## Mus musculus Histone deacetylase complex subunit SAP18 (Sap18b)

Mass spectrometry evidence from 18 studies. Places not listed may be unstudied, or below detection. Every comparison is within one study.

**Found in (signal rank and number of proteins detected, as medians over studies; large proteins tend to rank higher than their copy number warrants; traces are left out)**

- NSC-34 cells: #430 of 6300 (1 study)
- pancreatic cancer cells: #530 of 7100 (1 study)
- N9 microglia: #720 of 6300 (1 study)
- blood basophils: #650 of 3700 (1 study)
- posterior presomitic mesoderm: #990 of 7400 (1 study)
- blood progenitor cells: #1100 of 8300 (1 study)
- anterior presomitic mesoderm: #1100 of 7500 (1 study)
- somites: #1100 of 7500 (1 study)
- fibroblasts: #1200 of 7900 (1 study)
- cortical astrocytes: #1300 of 6500 (1 study)
- Th2 cells: #1500 of 7100 (1 study)
- MH22a cells: #1800 of 6300 (1 study)
- primary myoblasts: #1800 of 6000 (1 study)
- cardiomyocytes: #1900 of 5500 (1 study)
- alveolar type 2 cells: #2000 of 3700 (1 study)
- right ventricle: #2500 of 4900 (1 study)
- left ventricle: #2600 of 4800 (1 study)

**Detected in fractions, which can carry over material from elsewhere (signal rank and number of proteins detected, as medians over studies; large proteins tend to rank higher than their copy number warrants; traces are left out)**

- forebrain excitatory neurons, nucleus: #170 of 2100 (1 study)
- embryonic stem cells, nucleus: #400 of 6700 (1 study)
- brain microvessels, microvascular fragments: #620 of 9100 (1 study)
- testis, 80S ribosomes: #310 of 1300 (1 study)

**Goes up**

- Zbed6 knockout vs wild type [C2C12 mouse myoblast cells]: 1.5×

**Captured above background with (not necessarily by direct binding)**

- anti-ARGLU1 pull-down vs IgG, both vehicle-treated [RIME antibody pull-downs from mouse Neuro-2a cells]: quantified only in ARGLU1 vehicle (n=2)